Title: Endoplasmic reticulum transmembrane protein (BCAP31), Gallus gallus [A0A1D5NXR2]

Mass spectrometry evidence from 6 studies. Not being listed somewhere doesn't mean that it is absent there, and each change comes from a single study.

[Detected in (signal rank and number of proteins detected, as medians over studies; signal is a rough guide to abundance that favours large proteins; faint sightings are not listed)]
- midbrain  no. 960 of 5800 (1 study)
- liver  no. 500 of 1200 (1 study)
- chondrogenic micromass culture  no. 1400 of 5900 (1 study)
- DT40 cells  no. 1500 of 6100 (1 study)
- breast muscle  no. 870 of 1300 (1 study)

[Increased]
- day 15 vs day 1 of chondrogenic culture, in chondrogenic micromass cultures from chicken embryonic limb bud chondroprogenitor cells: 1.6-fold (n=3)

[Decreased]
- day 6 vs day 1 of chondrogenic culture, in chondrogenic micromass cultures from chicken embryonic limb bud chondroprogenitor cells: 1.9-fold (n=3)

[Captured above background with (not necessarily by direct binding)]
- anti-GFP pull-down of PCM1-GFP vs IgG control pull-down, in pull-downs of centriolar satellites from sucrose gradient fractions of chicken DT40 cells expressing PCM1-GFP: 9.3-fold (n=5)

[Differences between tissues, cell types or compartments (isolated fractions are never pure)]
- migrasomes (collagen) vs cell body, in Gallus gallus embryo cells: 2-fold lower (n=3)
- migrasomes (trypsin) vs cell body, in Gallus gallus embryo cells: 2-fold lower (n=2)